Diacylglycerol kinase 3 (DGK3), Arabidopsis thaliana [Q8VZG1]

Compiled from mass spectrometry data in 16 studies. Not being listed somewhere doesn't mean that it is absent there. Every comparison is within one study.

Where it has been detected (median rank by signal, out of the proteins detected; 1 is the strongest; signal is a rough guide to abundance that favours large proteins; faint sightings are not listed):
* root; #2000 of 5700 (6 studies, 1100 to 3100)
* seedling; #3200 of 5400 (4 studies, 2500 to 4600)
* cell suspension culture; #3200 of 4800 (1 study)
* whole plant; #4000 of 6500 (3 studies, 2800 to 5500)

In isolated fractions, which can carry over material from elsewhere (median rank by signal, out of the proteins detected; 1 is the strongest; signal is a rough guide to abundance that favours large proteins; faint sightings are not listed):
* root, plasma membrane; #1400 of 4800 (1 study)

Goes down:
* 10 mM KNO3 vs 1 mM KNO3, in Col-0 wild type [roots of 11-day-old Arabidopsis thaliana seedlings]: 1.7-fold (n=4)
* 10 mM KNO3 vs 1 mM KNO3, in anac mutant [roots of 11-day-old Arabidopsis thaliana seedlings]: 1.6-fold (n=3)

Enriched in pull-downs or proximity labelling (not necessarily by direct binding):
* CASP1-TurboID vs cytosolic TurboID [streptavidin pull-downs from roots of Arabidopsis thaliana seedlings fed biotin]: quantified only in CASP1-TurboID (n=3)